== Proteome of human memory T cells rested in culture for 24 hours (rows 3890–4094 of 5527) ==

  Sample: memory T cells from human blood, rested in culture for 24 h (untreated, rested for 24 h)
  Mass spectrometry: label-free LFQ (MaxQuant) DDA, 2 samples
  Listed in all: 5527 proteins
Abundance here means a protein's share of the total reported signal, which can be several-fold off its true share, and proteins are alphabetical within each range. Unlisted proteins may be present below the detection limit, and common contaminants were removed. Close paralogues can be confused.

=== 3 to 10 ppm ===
Gene,Accession,Protein name
AAMDC,Q9H7C9,Mth938 domain-containing protein
ACTR5,Q9H9F9,Actin-related protein 5
ACTR8,Q9H981,Actin-related protein 8
AHCYL2,Q96HN2,Adenosylhomocysteinase 3
ALG10/ALG10B,Q5BKT4,"Dol-P-Glc:Glc(2)Man(9)GlcNAc(2)-PP-Dol alpha-1,2-glucosyltransferase"
APBB1,O00213,Amyloid beta precursor protein binding family B member 1
ASCC2,Q9H1I8,Activating signal cointegrator 1 complex subunit 2
ATF2,P15336,Cyclic AMP-dependent transcription factor ATF-2
ATG12,O94817,Ubiquitin-like protein ATG12
ATG4B,Q9Y4P1,Cysteine protease ATG4B
ATP6V1D,Q9Y5K8,V-type proton ATPase subunit D
ATPAF2,Q8N5M1,ATP synthase mitochondrial F1 complex assembly factor 2
BANP,Q8N9N5,Protein BANP
BCAS3,Q9H6U6,BCAS3 microtubule associated cell migration factor
BCS1L,Q9Y276,Mitochondrial chaperone BCS1
BOLA3,Q53S33,BolA-like protein 3
BRPF1,P55201,Peregrin
C2orf49,Q9BVC5,Ashwin
C9,P02748,Complement component C9
CAAP1,Q9H8G2,Caspase activity and apoptosis inhibitor 1
CARD19,Q96LW7,Caspase recruitment domain-containing protein 19
CARMIL1,Q5VZK9,F-actin-uncapping protein LRRC16A
CCDC134,Q9H6E4,Coiled-coil domain-containing protein 134
CCDC43,Q96MW1,Coiled-coil domain-containing protein 43
CCNL1,Q9UK58,Cyclin-L1
CDK11A,Q9UQ88,Cyclin-dependent kinase 11A
CDK6,Q00534,Cyclin-dependent kinase 6
CFB,P00751,Complement factor B
CHMP2B,Q9UQN3,Charged multivesicular body protein 2b
CHMP3,Q9Y3E7,Charged multivesicular body protein 3
CLPB,Q9H078,Mitochondrial disaggregase
COA4,Q9NYJ1,"Cytochrome c oxidase assembly factor 4 homolog, mitochondrial"
COA5,Q86WW8,Cytochrome c oxidase assembly factor 5
COMMD3,Q9UBI1,COMM domain-containing protein 3
COQ3,Q9NZJ6,"Ubiquinone biosynthesis O-methyltransferase, mitochondrial"
CUSTOS,Q96C57,Protein CUSTOS
CYTH4,Q9UIA0,Cytohesin-4
DHX29,Q7Z478,ATP-dependent RNA helicase DHX29
DNAJC3,Q13217,DnaJ homolog subfamily C member 3
DOK1,Q99704,Docking protein 1
DUSP23,Q9BVJ7,Dual specificity protein phosphatase 23
DUSP3,P51452,Dual specificity protein phosphatase 3
EEF1AKMT2,Q5JPI9,EEF1A lysine methyltransferase 2
EHD3,Q9NZN3,EH domain-containing protein 3
ELOVL1,Q9BW60,Very long chain fatty acid elongase 1
ELP3,Q9H9T3,Elongator complex protein 3
ELP6,Q0PNE2,Elongator complex protein 6
EMB,Q6PCB8,Embigin
EMC1,Q8N766,ER membrane protein complex subunit 1
ENO3,P13929,Beta-enolase
ERG28,Q9UKR5,Ergosterol biosynthetic protein 28 homolog
F11R,Q9Y624,Junctional adhesion molecule A
FAM98C,Q17RN3,Protein FAM98C
FBXO2,Q9UK22,F-box only protein 2
FBXW2,Q9UKT8,F-box/WD repeat-containing protein 2
FOXJ3,Q9UPW0,Forkhead box protein J3
FPGT,O14772,Fucose-1-phosphate guanylyltransferase
FUCA1,P04066,Tissue alpha-L-fucosidase
GABARAPL2,P60520,Gamma-aminobutyric acid receptor-associated protein-like 2
GALE,Q14376,UDP-glucose 4-epimerase
GGH,Q92820,Gamma-glutamyl hydrolase
GNAQ,P50148,Guanine nucleotide-binding protein G(q) subunit alpha
GNS,P15586,N-acetylglucosamine-6-sulfatase
GOLGA4,Q13439,Golgin subfamily A member 4
GPHN,Q9NQX3,Gephyrin
GSTZ1,O43708,Maleylacetoacetate isomerase
GTF3C1,Q12789,General transcription factor 3C polypeptide 1
H2BC13,Q99880,Histone H2B type 1-L
HABP4,Q5JVS0,Intracellular hyaluronan-binding protein 4
HECTD4,Q9Y4D8,Probable E3 ubiquitin-protein ligase HECTD4
HM13,Q8TCT9,Signal peptide peptidase
HMG20A,Q9NP66,High mobility group protein 20A
HMGN5,P82970,High mobility group nucleosome-binding domain-containing protein 5
HSDL1,Q3SXM5,Inactive hydroxysteroid dehydrogenase-like protein 1
IGFBP2,P18065,Insulin-like growth factor-binding protein 2
IGHV3-72,A0A0B4J1Y9,Immunoglobulin heavy variable 3-72
IGLC2/IGLC3/IGLC6,P0DOY2,Immunoglobulin lambda constant 2
IL2RG,P31785,Cytokine receptor common subunit gamma
IMP4,Q96G21,U3 small nucleolar ribonucleoprotein protein IMP4
INPP1,P49441,Inositol polyphosphate 1-phosphatase
INTS6,Q9UL03,Integrator complex subunit 6
ISYNA1,Q9NPH2,Inositol-3-phosphate synthase 1
ITK,Q08881,Tyrosine-protein kinase ITK/TSK
JCHAIN,P01591,Immunoglobulin J chain
KANSL3,Q9P2N6,KAT8 regulatory NSL complex subunit 3
KATNA1,O75449,Katanin p60 ATPase-containing subunit A1
KIF5C,O60282,Kinesin heavy chain isoform 5C
KLF3,P57682,Krueppel-like factor 3
LEMD3,Q9Y2U8,Inner nuclear membrane protein Man1
LGALS9,O00182,Galectin-9
LSM1,O15116,U6 snRNA-associated Sm-like protein LSm1
LSM12,Q3MHD2,Protein LSM12
MAF1,Q9H063,Repressor of RNA polymerase III transcription MAF1 homolog
MARS2,Q96GW9,"Methionine--tRNA ligase, mitochondrial"
MEAF6,Q9HAF1,Chromatin modification-related protein MEAF6
MED12,Q93074,Mediator of RNA polymerase II transcription subunit 12
MED6,O75586,Mediator of RNA polymerase II transcription subunit 6
Mgu,P10746,Uroporphyrinogen-III synthase
MIS12,Q9H081,Protein MIS12 homolog
MLLT6,P55198,Protein AF-17
MRPL17,Q9NRX2,Large ribosomal subunit protein bL17m
MRPL40,Q9NQ50,Large ribosomal subunit protein mL40
MRPL41,Q8IXM3,Large ribosomal subunit protein mL41
MRPL48,Q96GC5,Large ribosomal subunit protein mL48
MRPL57,Q9BQC6,Large ribosomal subunit protein mL63
MRPS10,P82664,Small ribosomal subunit protein uS10m
MRPS11,P82912,Small ribosomal subunit protein uS11m
MRPS18A,Q9NVS2,Large ribosomal subunit protein mL66
MRPS6,P82932,Small ribosomal subunit protein bS6m
MSH3,P20585,DNA mismatch repair protein Msh3
MTA3,Q9BTC8,Metastasis-associated protein MTA3
MTHFD1L,Q6UB35,"Monofunctional C1-tetrahydrofolate synthase, mitochondrial"
MTMR3,Q13615,"Phosphatidylinositol-3,5-bisphosphate 3-phosphatase MTMR3"
NADSYN1,Q6IA69,Glutamine-dependent NAD(+) synthetase
NCOA2,Q15596,Nuclear receptor coactivator 2
NDE1,Q9NXR1,Nuclear distribution protein nudE homolog 1
NENF,Q9UMX5,Neudesin
NFU1,Q9UMS0,"NFU1 iron-sulfur cluster scaffold homolog, mitochondrial"
NFXL1,Q6ZNB6,NF-X1-type zinc finger protein NFXL1
NIN,Q8N4C6,Ninein
NLRX1,Q86UT6,NLR family member X1
NUDT16,Q96DE0,U8 snoRNA-decapping enzyme
NUDT3,O95989,Diphosphoinositol polyphosphate phosphohydrolase 1
OSBPL9,Q96SU4,Oxysterol-binding protein-related protein 9
PASK,Q96RG2,PAS domain-containing serine/threonine-protein kinase
PCBD2,Q9H0N5,Pterin-4-alpha-carbinolamine dehydratase 2
PDE4DIP,Q5VU43,Myomegalin
PEX11B,O96011,Peroxisomal membrane protein 11B
PEX14,O75381,Peroxisomal membrane protein PEX14
PHF8,Q9UPP1,Histone lysine demethylase PHF8
PIK3R2,O00459,Phosphatidylinositol 3-kinase regulatory subunit beta
PIP5K1C,O60331,Phosphatidylinositol 4-phosphate 5-kinase type-1 gamma
PLCL1,Q15111,Inactive phospholipase C-like protein 1
POC1B,Q8TC44,POC1 centriolar protein homolog B
POLR3A,O14802,DNA-directed RNA polymerase III subunit RPC1
PPP1R10,Q96QC0,Serine/threonine-protein phosphatase 1 regulatory subunit 10
PPTC7,Q8NI37,Protein phosphatase PTC7 homolog
PRKRIP1,Q9H875,PRKR-interacting protein 1
PSMG1,O95456,Proteasome assembly chaperone 1
RAB28,P51157,Ras-related protein Rab-28
RAB2B,Q8WUD1,Ras-related protein Rab-2B
RAB5A,P20339,Ras-related protein Rab-5A
RALGAPA1,Q6GYQ0,Ral GTPase-activating protein subunit alpha-1
RANGRF,Q9HD47,Ran guanine nucleotide release factor
REXO4,Q9GZR2,RNA exonuclease 4
RGCC,Q9H4X1,Regulator of cell cycle RGCC
RMDN3,Q96TC7,Regulator of microtubule dynamics protein 3
RPF1,Q9H9Y2,Ribosome production factor 1
RPRD1A,Q96P16,Regulation of nuclear pre-mRNA domain-containing protein 1A
RRM1,P23921,Ribonucleoside-diphosphate reductase large subunit
RSBN1L,Q6PCB5,Lysine-specific demethylase RSBN1L
SAMD1,Q6SPF0,Sterile alpha motif domain-containing protein 1
SCCPDH,Q8NBX0,Saccharopine dehydrogenase-like oxidoreductase
SEC24A,O95486,Protein transport protein Sec24A
SERPINA6,P08185,Corticosteroid-binding globulin
SERPING1,P05155,Plasma protease C1 inhibitor
SGF29,Q96ES7,SAGA-associated factor 29
SIRPG,Q9P1W8,Signal-regulatory protein gamma
SLAIN1,Q8ND83,SLAIN motif-containing protein 1
SLU7,O95391,Pre-mRNA-splicing factor SLU7
SMARCAD1,Q9H4L7,SWI/SNF-related matrix-associated actin-dependent regulator of chromatin subfamily A containing DEAD/H box 1
ST6GAL1,P15907,"Beta-galactoside alpha-2,6-sialyltransferase 1"
SUN1,O94901,SUN domain-containing protein 1
SYNJ2,O15056,Synaptojanin-2
SYNJ2BP,P57105,Synaptojanin-2-binding protein
SZRD1,Q7Z422,SUZ RNA-binding domain-containing
TAF5L,O75529,TAF5-like RNA polymerase II p300/CBP-associated factor-associated factor 65 kDa subunit 5L
TARS3,A2RTX5,"Threonine--tRNA ligase 2, cytoplasmic"
TASP1,Q9H6P5,Threonine aspartase 1
TBCE,Q15813,Tubulin-specific chaperone E
TBL2,Q9Y4P3,Transducin beta-like protein 2
TEP1,Q99973,Telomerase protein component 1
THG1L,Q9NWX6,Probable tRNA(His) guanylyltransferase
TIMM29,Q9BSF4,Mitochondrial import inner membrane translocase subunit Tim29
TLK1,Q9UKI8,Serine/threonine-protein kinase tousled-like 1
TM9SF4,Q92544,Transmembrane 9 superfamily member 4
TMEM126A,Q9H061,Transmembrane protein 126A
TNFRSF14,Q92956,Tumor necrosis factor receptor superfamily member 14
TOMM34,Q15785,Mitochondrial import receptor subunit TOM34
TOX4,O94842,TOX high mobility group box family member 4
TRABD,Q9H4I3,TraB domain-containing protein
TRAF2,Q12933,TNF receptor-associated factor 2
TSPAN14,Q8NG11,Tetraspanin-14
TTC5,Q8N0Z6,Tetratricopeptide repeat protein 5
TUBB4A,P04350,Tubulin beta-4A chain
TXNIP,Q9H3M7,Thioredoxin-interacting protein
UBE2A,P49459,Ubiquitin-conjugating enzyme E2 A
UBE4B,O95155,Ubiquitin conjugation factor E4 B
UBFD1,O14562,Ubiquitin domain-containing protein UBFD1
UBL7,Q96S82,Ubiquitin-like protein 7
UBP1,Q9NZI7,Upstream-binding protein 1
UQCC1,Q9NVA1,Ubiquinol-cytochrome c reductase complex assembly factor 1
USP8,P40818,Ubiquitin carboxyl-terminal hydrolase 8
UTP11,Q9Y3A2,Probable U3 small nucleolar RNA-associated protein 11
UTP20,O75691,Small subunit processome component 20 homolog
VMAC,Q2NL98,Vimentin-type intermediate filament-associated coiled-coil protein
VPS72,Q15906,Vacuolar protein sorting-associated protein 72 homolog
WDR46,O15213,WD repeat-containing protein 46
WDR59,Q6PJI9,GATOR2 complex protein WDR59
YJU2,Q9BW85,Splicing factor YJU2
ZBTB7B,O15156,Zinc finger and BTB domain-containing protein 7B
ZMIZ2/ZMIZ1,Q8NF64,Zinc finger MIZ domain-containing protein 2
ZMYM3,Q14202,Zinc finger MYM-type protein 3
ZNF346,Q9UL40,Zinc finger protein 346
ZNF574,Q6ZN55,Zinc finger protein 574